# dystroglycan (XP_020924419.1), Sus scrofa

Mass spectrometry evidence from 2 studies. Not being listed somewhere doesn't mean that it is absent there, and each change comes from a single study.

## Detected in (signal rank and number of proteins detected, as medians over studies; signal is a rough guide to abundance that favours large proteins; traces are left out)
  skeletal muscle (upper arm)	#720 of 1600 (1 study)
  skeletal muscle (thigh)	#760 of 1700 (1 study)
  skeletal muscle	#690 of 1400 (1 study)
  heart	#1100 of 1700 (1 study)